**Guanidinoacetate N-methyltransferase (Gamt), Rattus norvegicus [P10868]**

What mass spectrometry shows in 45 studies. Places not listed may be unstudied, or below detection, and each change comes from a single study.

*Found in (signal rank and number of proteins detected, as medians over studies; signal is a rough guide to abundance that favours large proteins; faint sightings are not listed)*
liver | #530 of 3000 (14 studies, middle half 440 to 760)
primary hepatocytes | #470 of 2200 (1 study)
Sertoli cells | #700 of 4400 (1 study)
ovary | #630 of 2400 (1 study)
testis | #850 of 3000 (4 studies, 780 to 970)
spinal cord | #1400 of 5500 (4 studies, 1200 to 2800)
kidney | #1400 of 4000 (6 studies, 1100 to 2700)
skeletal muscle | #1300 of 2600 (2 studies, 1000 to 1600)
trigeminal ganglion | #1800 of 4800 (1 study)
urine | #1200 of 1900 (1 study)
brain | #1700 of 2800 (5 studies, 1600 to 3500)
cerebellar white matter | #2300 of 4900 (1 study)
hippocampus | #2300 of 4800 (5 studies, 1800 to 3200)
medial amygdala | #2400 of 4500 (1 study)
frontal cortex | #2700 of 5800 (2 studies, 2400 to 2900)
heart | #3100 of 6400 (3 studies, 2000 to 3900)
spermatocytes | #2500 of 4300 (1 study)
NR8383 cells | #3100 of 6000 (1 study)
kidney tubules | #3300 of 5900 (1 study)
cerebellum molecular layer | #3100 of 5100 (1 study)
neurointermediate lobe of pituitary | #3800 of 7400 (2 studies, 3400 to 4200)
left ventricle | #3500 of 5400 (1 study)
right ventricle | #3600 of 5300 (1 study)
left atrium | #3800 of 5600 (1 study)

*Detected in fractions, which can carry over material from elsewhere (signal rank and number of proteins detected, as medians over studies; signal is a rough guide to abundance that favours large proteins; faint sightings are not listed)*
juxtamedullary renal cortex, depleted of abundant proteins | #380 of 1500 (1 study)
outer renal cortex, depleted of abundant proteins | #430 of 1500 (1 study)
liver, microsomes | #900 of 5400 (1 study)

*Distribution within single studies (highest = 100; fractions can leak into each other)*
liver 100, testis 44, kidney 27, skeletal muscle 20, down to lung 4
testis 100, kidney 64, skeletal muscle 46, lung 15
liver 100, testis 58, kidney 32, brain 23

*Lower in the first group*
Rbm20 knockout vs wild type — ventricular heart tissue of 3-week-old rats — 2.7x (n=8)
bronchopulmonary dysplasia model with vehicle vs sham — lungs of neonatal rats — quantified only in Sham (n=6)

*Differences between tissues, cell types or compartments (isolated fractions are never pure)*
brain vs liver — Rattus norvegicus — 3.8x lower (n=3)
kidney vs lung — Rattus norvegicus — 7.9x higher (n=8, technical repeats)
kidney vs liver — Rattus norvegicus — 3.4x lower (n=3)
liver vs brain — Rattus norvegicus — 7.2x higher (n=8, technical repeats)
lung vs kidney — Rattus norvegicus — 4.6x lower (n=4)
skeletal muscle vs heart — Rattus norvegicus — 3.6x higher (n=8, technical repeats)
testis vs liver, both fresh frozen — Rattus norvegicus — 2.5x lower (n=4)
testis vs kidney — Rattus norvegicus — 1.6x higher (n=4)